Title: Drosophila melanogaster Dmel\CG2680 (RE47284p)

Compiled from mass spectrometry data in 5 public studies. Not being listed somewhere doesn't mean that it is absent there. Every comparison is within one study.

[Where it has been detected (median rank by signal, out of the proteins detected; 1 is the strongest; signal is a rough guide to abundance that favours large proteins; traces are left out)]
larva — no. 2200 of 5100 (2 studies, 1300 to 3100)
head — no. 2400 of 5300 (3 studies, 2100 to 2500)
prepupa — no. 2800 of 6900 (1 study)

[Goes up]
fat body of third instar Drosophila melanogaster larvae | POLγ exonuclease-deficient mtDNA mutator vs tamas wild-type control | 1.9x (n=4)